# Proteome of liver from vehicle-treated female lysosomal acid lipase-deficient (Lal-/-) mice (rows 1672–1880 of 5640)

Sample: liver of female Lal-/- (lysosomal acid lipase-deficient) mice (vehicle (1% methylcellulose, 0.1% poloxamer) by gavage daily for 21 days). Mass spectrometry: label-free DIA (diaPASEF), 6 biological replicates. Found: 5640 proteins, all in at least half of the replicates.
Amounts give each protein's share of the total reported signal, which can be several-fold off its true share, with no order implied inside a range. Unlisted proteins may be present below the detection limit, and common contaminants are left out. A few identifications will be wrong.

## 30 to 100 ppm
{"Gene": "A1cf", "Protein id": "Q5YD48", "Name": "APOBEC1 complementation factor"}
{"Gene": "Abraxas2", "Protein id": "Q3TCJ1", "Name": "BRISC complex subunit Abraxas 2"}
{"Gene": "Acot7", "Protein id": "Q91V12", "Name": "Cytosolic acyl coenzyme A thioester hydrolase"}
{"Gene": "Acox3", "Protein id": "Q9EPL9", "Name": "Peroxisomal acyl-coenzyme A oxidase 3"}
{"Gene": "Actl6a", "Protein id": "Q9Z2N8", "Name": "Actin-like protein 6A"}
{"Gene": "Adrm1", "Protein id": "Q9JKV1", "Name": "Proteasomal ubiquitin receptor ADRM1"}
{"Gene": "Ago2", "Protein id": "Q8CJG0", "Name": "Protein argonaute-2"}
{"Gene": "Aldh3b1", "Protein id": "Q80VQ0", "Name": "Aldehyde dehydrogenase family 3 member B1"}
{"Gene": "Amdhd2", "Protein id": "Q8JZV7", "Name": "N-acetylglucosamine-6-phosphate deacetylase"}
{"Gene": "Anp32e", "Protein id": "P97822", "Name": "Acidic leucine-rich nuclear phosphoprotein 32 family member E"}
{"Gene": "Apbb1ip", "Protein id": "Q8R5A3", "Name": "Amyloid beta A4 precursor protein-binding family B member 1-interacting protein"}
{"Gene": "Apmap", "Protein id": "Q9D7N9", "Name": "Adipocyte plasma membrane-associated protein"}
{"Gene": "Arhgef7", "Protein id": "Q9ES28", "Name": "Rho guanine nucleotide exchange factor 7"}
{"Gene": "As3mt", "Protein id": "Q91WU5", "Name": "Arsenite methyltransferase"}
{"Gene": "Atad3a", "Protein id": "Q925I1", "Name": "ATPase family AAA domain-containing protein 3A"}
{"Gene": "Atp6ap1", "Protein id": "Q9R1Q9", "Name": "V-type proton ATPase subunit S1"}
{"Gene": "Bax", "Protein id": "Q07813", "Name": "Apoptosis regulator BAX"}
{"Gene": "Bola2", "Protein id": "Q8BGS2", "Name": "BolA-like protein 2"}
{"Gene": "Bub3", "Protein id": "Q9WVA3", "Name": "Mitotic checkpoint protein BUB3"}
{"Gene": "C1qa", "Protein id": "P98086", "Name": "Complement C1q subcomponent subunit A"}
{"Gene": "Cacybp", "Protein id": "Q9CXW3", "Name": "Calcyclin-binding protein"}
{"Gene": "Cad", "Protein id": "B2RQC6", "Name": "Multifunctional protein CAD"}
{"Gene": "Cd300a", "Protein id": "Q6SJQ0", "Name": "CMRF35-like molecule 8"}
{"Gene": "Cd48", "Protein id": "P18181", "Name": "CD48 antigen"}
{"Gene": "Cd9", "Protein id": "P40240", "Name": "CD9 antigen"}
{"Gene": "Cdh2", "Protein id": "P15116", "Name": "Cadherin-2"}
{"Gene": "Chd4", "Protein id": "Q6PDQ2", "Name": "Chromodomain-helicase-DNA-binding protein 4"}
{"Gene": "Cln5", "Protein id": "Q3UMW8", "Name": "Bis(monoacylglycero)phosphate synthase CLN5"}
{"Gene": "Cope", "Protein id": "O89079", "Name": "Coatomer subunit epsilon"}
{"Gene": "Cops2", "Protein id": "P61202", "Name": "COP9 signalosome complex subunit 2"}
{"Gene": "Coq6", "Protein id": "Q8R1S0", "Name": "Ubiquinone biosynthesis monooxygenase COQ6, mitochondrial"}
{"Gene": "Coq9", "Protein id": "Q8K1Z0", "Name": "Ubiquinone biosynthesis protein COQ9, mitochondrial"}
{"Gene": "Crat", "Protein id": "P47934", "Name": "Carnitine O-acetyltransferase"}
{"Gene": "Crkl", "Protein id": "P47941", "Name": "Crk-like protein"}
{"Gene": "Ctnnb1", "Protein id": "Q02248", "Name": "Catenin beta-1"}
{"Gene": "Cul5", "Protein id": "Q9D5V5", "Name": "Cullin-5"}
{"Gene": "Cyp2c23", "Protein id": "E9Q5K4", "Name": "Cytochrome P450 2C44"}
{"Gene": "Cyp3a25", "Protein id": "O09158", "Name": "Cytochrome P450 3A25"}
{"Gene": "Dennd10", "Protein id": "Q9D8N2", "Name": "DENN domain-containing protein 10"}
{"Gene": "Denr", "Protein id": "Q9CQJ6", "Name": "Density-regulated protein"}
{"Gene": "Dhcr24", "Protein id": "Q8VCH6", "Name": "Delta(24)-sterol reductase"}
{"Gene": "Dhrs7", "Protein id": "Q9CXR1", "Name": "Dehydrogenase/reductase SDR family member 7"}
{"Gene": "Dhx15", "Protein id": "O35286", "Name": "ATP-dependent RNA helicase DHX15"}
{"Gene": "Dnaja1", "Protein id": "P63037", "Name": "DnaJ homolog subfamily A member 1"}
{"Gene": "Dnajb4", "Protein id": "Q9D832", "Name": "DnaJ homolog subfamily B member 4"}
{"Gene": "Echdc2", "Protein id": "Q3TLP5", "Name": "Enoyl-CoA hydratase domain-containing protein 2, mitochondrial"}
{"Gene": "Ecm1", "Protein id": "Q61508", "Name": "Extracellular matrix protein 1"}
{"Gene": "Ecpas", "Protein id": "Q6PDI5", "Name": "Proteasome adapter and scaffold protein ECM29"}
{"Gene": "Eea1", "Protein id": "Q8BL66", "Name": "Early endosome antigen 1"}
{"Gene": "Eif3d", "Protein id": "O70194", "Name": "Eukaryotic translation initiation factor 3 subunit D"}
{"Gene": "Eif3i", "Protein id": "Q9QZD9", "Name": "Eukaryotic translation initiation factor 3 subunit I"}
{"Gene": "Eif3k", "Protein id": "Q9DBZ5", "Name": "Eukaryotic translation initiation factor 3 subunit K"}
{"Gene": "Emc1", "Protein id": "Q8C7X2", "Name": "ER membrane protein complex subunit 1"}
{"Gene": "Emc2", "Protein id": "Q9CRD2", "Name": "ER membrane protein complex subunit 2"}
{"Gene": "Emc4", "Protein id": "Q9CZX9", "Name": "ER membrane protein complex subunit 4"}
{"Gene": "Emc7", "Protein id": "Q9EP72", "Name": "Endoplasmic reticulum membrane protein complex subunit 7"}
{"Gene": "Epb41", "Protein id": "P48193", "Name": "Protein 4.1"}
{"Gene": "Erap1", "Protein id": "Q9EQH2", "Name": "Endoplasmic reticulum aminopeptidase 1"}
{"Gene": "F2", "Protein id": "P19221", "Name": "Prothrombin"}
{"Gene": "Faah", "Protein id": "O08914", "Name": "Fatty-acid amide hydrolase 1"}
{"Gene": "Fabp2", "Protein id": "P55050", "Name": "Fatty acid-binding protein, intestinal"}
{"Gene": "Fabp7", "Protein id": "P51880", "Name": "Fatty acid-binding protein, brain"}
{"Gene": "Fermt2", "Protein id": "Q8CIB5", "Name": "Fermitin family homolog 2"}
{"Gene": "Flii", "Protein id": "Q9JJ28", "Name": "Protein flightless-1 homolog"}
{"Gene": "Fubp1", "Protein id": "Q91WJ8", "Name": "Far upstream element-binding protein 1"}
{"Gene": "Gart", "Protein id": "Q64737", "Name": "Trifunctional purine biosynthetic protein adenosine-3"}
{"Gene": "Gba1", "Protein id": "P17439", "Name": "Lysosomal acid glucosylceramidase"}
{"Gene": "Gck", "Protein id": "P52792", "Name": "Hexokinase-4"}
{"Gene": "Gcn1", "Protein id": "E9PVA8", "Name": "Stalled ribosome sensor GCN1"}
{"Gene": "Gdap2", "Protein id": "Q9DBL2", "Name": "Ganglioside-induced differentiation-associated protein 2"}
{"Gene": "Ggcx", "Protein id": "Q9QYC7", "Name": "Vitamin K-dependent gamma-carboxylase"}
{"Gene": "Gne", "Protein id": "Q91WG8", "Name": "Bifunctional UDP-N-acetylglucosamine 2-epimerase/N-acetylmannosamine kinase"}
{"Gene": "Gorasp2", "Protein id": "Q99JX3", "Name": "Golgi reassembly-stacking protein 2"}
{"Gene": "Gpx3", "Protein id": "P46412", "Name": "Glutathione peroxidase 3"}
{"Gene": "Hgs", "Protein id": "Q99LI8", "Name": "Hepatocyte growth factor-regulated tyrosine kinase substrate"}
{"Gene": "Hmgn2", "Protein id": "P09602", "Name": "Non-histone chromosomal protein HMG-17"}
{"Gene": "Hnrnpa0", "Protein id": "Q9CX86", "Name": "Heterogeneous nuclear ribonucleoprotein A0"}
{"Gene": "Hs1bp3", "Protein id": "Q3TC93", "Name": "HCLS1-binding protein 3"}
{"Gene": "Hsd3b3", "Protein id": "P26150", "Name": "3 beta-hydroxysteroid dehydrogenase/Delta 5-->4-isomerase type 3"}
{"Gene": "Hsd3b7", "Protein id": "Q9EQC1", "Name": "3 beta-hydroxysteroid dehydrogenase type 7"}
{"Gene": "Hykk", "Protein id": "Q5U5V2", "Name": "Hydroxylysine kinase"}
{"Gene": "Ilf3", "Protein id": "Q9Z1X4", "Name": "Interleukin enhancer-binding factor 3"}
{"Gene": "Impdh2", "Protein id": "P24547", "Name": "Inosine-5'-monophosphate dehydrogenase 2"}
{"Gene": "Ist1", "Protein id": "Q9CX00", "Name": "IST1 homolog"}
{"Gene": "Kyat1", "Protein id": "Q8BTY1", "Name": "Kynurenine--oxoglutarate transaminase 1"}
{"Gene": "Lactb", "Protein id": "Q9EP89", "Name": "Serine beta-lactamase-like protein LACTB, mitochondrial"}
{"Gene": "Lars1", "Protein id": "Q8BMJ2", "Name": "Leucine--tRNA ligase, cytoplasmic"}
{"Gene": "Ldhd", "Protein id": "Q7TNG8", "Name": "Probable D-lactate dehydrogenase, mitochondrial"}
{"Gene": "Lgals3bp", "Protein id": "Q07797", "Name": "Galectin-3-binding protein"}
{"Gene": "Lgmn", "Protein id": "O89017", "Name": "Legumain"}
{"Gene": "Lin7c", "Protein id": "O88952", "Name": "Protein lin-7 homolog C"}
{"Gene": "Lonp2", "Protein id": "Q9DBN5", "Name": "Lon protease homolog 2, peroxisomal"}
{"Gene": "Lrpap1", "Protein id": "P55302", "Name": "Alpha-2-macroglobulin receptor-associated protein"}
{"Gene": "Lrrc47", "Protein id": "Q505F5", "Name": "Leucine-rich repeat-containing protein 47"}
{"Gene": "Lrrc57", "Protein id": "Q9D1G5", "Name": "Leucine-rich repeat-containing protein 57"}
{"Gene": "Lxn", "Protein id": "P70202", "Name": "Latexin"}
{"Gene": "Lyplal1", "Protein id": "Q3UFF7", "Name": "Lysophospholipase-like protein 1"}
{"Gene": "Man2a1", "Protein id": "P27046", "Name": "Alpha-mannosidase 2"}
{"Gene": "Map3k5", "Protein id": "O35099", "Name": "Mitogen-activated protein kinase kinase kinase 5"}
{"Gene": "Mars1", "Protein id": "Q68FL6", "Name": "Methionine--tRNA ligase, cytoplasmic"}
{"Gene": "Memo1", "Protein id": "Q91VH6", "Name": "Protein MEMO1"}
{"Gene": "Mesd", "Protein id": "Q9ERE7", "Name": "LRP chaperone MESD"}
{"Gene": "Mix23", "Protein id": "Q8R3Q6", "Name": "Protein MIX23"}
{"Gene": "Mmab", "Protein id": "Q9D273", "Name": "Corrinoid adenosyltransferase MMAB"}
{"Gene": "Mndal", "Protein id": "D0QMC3", "Name": "Myeloid cell nuclear differentiation antigen-like protein"}
{"Gene": "Mospd2", "Protein id": "Q9CWP6", "Name": "Motile sperm domain-containing protein 2"}
{"Gene": "Mpp1", "Protein id": "P70290", "Name": "55 kDa erythrocyte membrane protein"}
{"Gene": "Mrc1", "Protein id": "Q61830", "Name": "Macrophage mannose receptor 1"}
{"Gene": "Mri1", "Protein id": "Q9CQT1", "Name": "Methylthioribose-1-phosphate isomerase"}
{"Gene": "Mrpl55", "Protein id": "Q9CZ83", "Name": "Large ribosomal subunit protein mL55"}
{"Gene": "Mrps17", "Protein id": "Q9CQE3", "Name": "Small ribosomal subunit protein uS17m"}
{"Gene": "Mtap", "Protein id": "Q9CQ65", "Name": "S-methyl-5'-thioadenosine phosphorylase"}
{"Gene": "Mthfd1l", "Protein id": "Q3V3R1", "Name": "Monofunctional C1-tetrahydrofolate synthase, mitochondrial"}
{"Gene": "Mthfs", "Protein id": "Q9D110", "Name": "5-formyltetrahydrofolate cyclo-ligase"}
{"Gene": "Mtx1", "Protein id": "P47802", "Name": "Metaxin-1"}
{"Gene": "Mtx2", "Protein id": "O88441", "Name": "Metaxin-2"}
{"Gene": "Mvd", "Protein id": "Q99JF5", "Name": "Diphosphomevalonate decarboxylase"}
{"Gene": "Myo18a", "Protein id": "Q9JMH9", "Name": "Unconventional myosin-XVIIIa"}
{"Gene": "Myo5a", "Protein id": "Q99104", "Name": "Unconventional myosin-Va"}
{"Gene": "Naa15", "Protein id": "Q80UM3", "Name": "N-alpha-acetyltransferase 15, NatA auxiliary subunit"}
{"Gene": "Naxd", "Protein id": "Q9CZ42", "Name": "ATP-dependent (S)-NAD(P)H-hydrate dehydratase"}
{"Gene": "Nckap1l", "Protein id": "Q8K1X4", "Name": "Nck-associated protein 1-like"}
{"Gene": "Ndufb11", "Protein id": "O09111", "Name": "NADH dehydrogenase [ubiquinone] 1 beta subcomplex subunit 11, mitochondrial"}
{"Gene": "Ndufb6", "Protein id": "Q3UIU2", "Name": "NADH dehydrogenase [ubiquinone] 1 beta subcomplex subunit 6"}
{"Gene": "Ndufs7", "Protein id": "Q9DC70", "Name": "NADH dehydrogenase [ubiquinone] iron-sulfur protein 7, mitochondrial"}
{"Gene": "Ndufs8", "Protein id": "Q8K3J1", "Name": "NADH dehydrogenase [ubiquinone] iron-sulfur protein 8, mitochondrial"}
{"Gene": "Nedd4", "Protein id": "P46935", "Name": "E3 ubiquitin-protein ligase NEDD4"}
{"Gene": "Nfs1", "Protein id": "Q9Z1J3", "Name": "Cysteine desulfurase"}
{"Gene": "Nln", "Protein id": "Q91YP2", "Name": "Neurolysin, mitochondrial"}
{"Gene": "Nomo1", "Protein id": "Q6GQT9", "Name": "BOS complex subunit NOMO1"}
{"Gene": "Ormdl3", "Protein id": "Q9CPZ6", "Name": "ORM1-like protein 3"}
{"Gene": "Osbp", "Protein id": "Q3B7Z2", "Name": "Oxysterol-binding protein 1"}
{"Gene": "Osbpl8", "Protein id": "B9EJ86", "Name": "Oxysterol-binding protein-related protein 8"}
{"Gene": "Osgep", "Protein id": "Q8BWU5", "Name": "tRNA N6-adenosine threonylcarbamoyltransferase"}
{"Gene": "Oxsr1", "Protein id": "Q6P9R2", "Name": "Serine/threonine-protein kinase OSR1"}
{"Gene": "P01638", "Protein id": "P01638", "Name": "Ig kappa chain V-V region L6"}
{"Gene": "P01644", "Protein id": "P01644", "Name": "Ig kappa chain V-V region HP R16.7"}
{"Gene": "Pbld2", "Protein id": "Q9CXN7", "Name": "Phenazine biosynthesis-like domain-containing protein 2"}
{"Gene": "Pdap1", "Protein id": "Q3UHX2", "Name": "28 kDa heat- and acid-stable phosphoprotein"}
{"Gene": "Pdzk1", "Protein id": "Q9JIL4", "Name": "Na(+)/H(+) exchange regulatory cofactor NHE-RF3"}
{"Gene": "Pex5", "Protein id": "O09012", "Name": "Peroxisomal targeting signal 1 receptor"}
{"Gene": "Pfdn2", "Protein id": "O70591", "Name": "Prefoldin subunit 2"}
{"Gene": "Pfdn6", "Protein id": "Q03958", "Name": "Prefoldin subunit 6"}
{"Gene": "Pgm3", "Protein id": "Q9CYR6", "Name": "Phosphoacetylglucosamine mutase"}
{"Gene": "Pgrmc2", "Protein id": "Q80UU9", "Name": "Membrane-associated progesterone receptor component 2"}
{"Gene": "Pik3ap1", "Protein id": "Q9EQ32", "Name": "Phosphoinositide 3-kinase adapter protein 1"}
{"Gene": "Pin4", "Protein id": "Q9CWW6", "Name": "Peptidyl-prolyl cis-trans isomerase NIMA-interacting 4"}
{"Gene": "Pmpcb", "Protein id": "Q9CXT8", "Name": "Mitochondrial-processing peptidase subunit beta"}
{"Gene": "Ppic", "Protein id": "P30412", "Name": "Peptidyl-prolyl cis-trans isomerase C"}
{"Gene": "Ppp1cb", "Protein id": "P62141", "Name": "Serine/threonine-protein phosphatase PP1-beta catalytic subunit"}
{"Gene": "Ppp1r21", "Protein id": "Q3TDD9", "Name": "Protein phosphatase 1 regulatory subunit 21"}
{"Gene": "Prkaa1", "Protein id": "Q5EG47", "Name": "5'-AMP-activated protein kinase catalytic subunit alpha-1"}
{"Gene": "Prpf40a", "Protein id": "Q9R1C7", "Name": "Pre-mRNA-processing factor 40 homolog A"}
{"Gene": "Prpf8", "Protein id": "Q99PV0", "Name": "Pre-mRNA-processing-splicing factor 8"}
{"Gene": "Psmd5", "Protein id": "Q8BJY1", "Name": "26S proteasome non-ATPase regulatory subunit 5"}
{"Gene": "Ptgfrn", "Protein id": "Q9WV91", "Name": "Prostaglandin F2 receptor negative regulator"}
{"Gene": "Ptgr1", "Protein id": "Q91YR9", "Name": "Prostaglandin reductase 1"}
{"Gene": "Puf60", "Protein id": "Q3UEB3", "Name": "Poly(U)-binding-splicing factor PUF60"}
{"Gene": "Pxmp2", "Protein id": "P42925", "Name": "Peroxisomal membrane protein 2"}
{"Gene": "Rabif", "Protein id": "Q91X96", "Name": "Guanine nucleotide exchange factor MSS4"}
{"Gene": "Rheb", "Protein id": "Q921J2", "Name": "GTP-binding protein Rheb"}
{"Gene": "Rhog", "Protein id": "P84096", "Name": "Rho-related GTP-binding protein RhoG"}
{"Gene": "Rmdn1", "Protein id": "Q9DCV4", "Name": "Regulator of microtubule dynamics protein 1"}
{"Gene": "Rnmt", "Protein id": "Q9D0L8", "Name": "mRNA cap guanine-N(7) methyltransferase"}
{"Gene": "Scamp3", "Protein id": "O35609", "Name": "Secretory carrier-associated membrane protein 3"}
{"Gene": "Sec13", "Protein id": "Q9D1M0", "Name": "Protein SEC13 homolog"}
{"Gene": "Sec22b", "Protein id": "O08547", "Name": "Vesicle-trafficking protein SEC22b"}
{"Gene": "Sec24a", "Protein id": "Q3U2P1", "Name": "Protein transport protein Sec24A"}
{"Gene": "Serpina3m", "Protein id": "Q03734", "Name": "Serine protease inhibitor A3M"}
{"Gene": "Sf3a1", "Protein id": "Q8K4Z5", "Name": "Splicing factor 3A subunit 1"}
{"Gene": "Sgta", "Protein id": "Q8BJU0", "Name": "Small glutamine-rich tetratricopeptide repeat-containing protein alpha"}
{"Gene": "Sh3glb1", "Protein id": "Q9JK48", "Name": "Endophilin-B1"}
{"Gene": "Slc2a2", "Protein id": "P14246", "Name": "Solute carrier family 2, facilitated glucose transporter member 2"}
{"Gene": "Slmap", "Protein id": "Q3URD3", "Name": "Sarcolemmal membrane-associated protein"}
{"Gene": "Snrnp200", "Protein id": "Q6P4T2", "Name": "U5 small nuclear ribonucleoprotein 200 kDa helicase"}
{"Gene": "Snrpa", "Protein id": "Q62189", "Name": "U1 small nuclear ribonucleoprotein A"}
{"Gene": "Soat1", "Protein id": "Q61263", "Name": "Sterol O-acyltransferase 1"}
{"Gene": "Spg7", "Protein id": "Q3ULF4", "Name": "Mitochondrial inner membrane m-AAA protease component paraplegin"}
{"Gene": "Spryd4", "Protein id": "Q91WK1", "Name": "SPRY domain-containing protein 4"}
{"Gene": "Srp14", "Protein id": "P16254", "Name": "Signal recognition particle 14 kDa protein"}
{"Gene": "Srp54", "Protein id": "P14576", "Name": "Signal recognition particle subunit SRP54"}
{"Gene": "Ssc4d", "Protein id": "A1L0T3", "Name": "Scavenger receptor cysteine-rich domain-containing group B protein"}
{"Gene": "Stat5b", "Protein id": "P42232", "Name": "Signal transducer and activator of transcription 5B"}
{"Gene": "Sugt1", "Protein id": "Q9CX34", "Name": "Protein SGT1 homolog"}
{"Gene": "Sun2", "Protein id": "Q8BJS4", "Name": "SUN domain-containing protein 2"}
{"Gene": "Sypl1", "Protein id": "O09117", "Name": "Synaptophysin-like protein 1"}
{"Gene": "Tbc1d15", "Protein id": "Q9CXF4", "Name": "TBC1 domain family member 15"}
{"Gene": "Tbl2", "Protein id": "Q9R099", "Name": "Transducin beta-like protein 2"}
{"Gene": "Tcea1", "Protein id": "P10711", "Name": "Transcription elongation factor A protein 1"}
{"Gene": "Tdo2", "Protein id": "P48776", "Name": "Tryptophan 2,3-dioxygenase"}
{"Gene": "Timm17b", "Protein id": "Q9Z0V7", "Name": "Mitochondrial import inner membrane translocase subunit Tim17-B"}
{"Gene": "Tmem214", "Protein id": "Q8BM55", "Name": "Transmembrane protein 214"}
{"Gene": "Tomm70", "Protein id": "Q9CZW5", "Name": "Mitochondrial import receptor subunit TOM70"}
{"Gene": "Top1", "Protein id": "Q04750", "Name": "DNA topoisomerase 1"}
{"Gene": "Tpm2", "Protein id": "P58774", "Name": "Tropomyosin beta chain"}
{"Gene": "Trim25", "Protein id": "Q61510", "Name": "E3 ubiquitin/ISG15 ligase TRIM25"}
{"Gene": "Tubb4a", "Protein id": "Q9D6F9", "Name": "Tubulin beta-4A chain"}
{"Gene": "Tubb6", "Protein id": "Q922F4", "Name": "Tubulin beta-6 chain"}
{"Gene": "Ubap2l", "Protein id": "Q80X50", "Name": "Ubiquitin-associated protein 2-like"}
{"Gene": "Ubr4", "Protein id": "A2AN08", "Name": "E3 ubiquitin-protein ligase UBR4"}
{"Gene": "Uchl5", "Protein id": "Q9WUP7", "Name": "Ubiquitin carboxyl-terminal hydrolase isozyme L5"}
{"Gene": "Upf1", "Protein id": "Q9EPU0", "Name": "Regulator of nonsense transcripts 1"}
{"Gene": "Urad", "Protein id": "Q283N4", "Name": "2-oxo-4-hydroxy-4-carboxy-5-ureidoimidazoline decarboxylase"}
{"Gene": "Vps16", "Protein id": "Q920Q4", "Name": "Vacuolar protein sorting-associated protein 16 homolog"}
{"Gene": "Wbp2", "Protein id": "P97765", "Name": "WW domain-binding protein 2"}
{"Gene": "Wdr91", "Protein id": "Q7TMQ7", "Name": "WD repeat-containing protein 91"}
{"Gene": "Ykt6", "Protein id": "Q9CQW1", "Name": "Synaptobrevin homolog YKT6"}
{"Gene": "Yme1l1", "Protein id": "O88967", "Name": "ATP-dependent zinc metalloprotease YME1L1"}
{"Gene": "Zyx", "Protein id": "Q62523", "Name": "Zyxin"}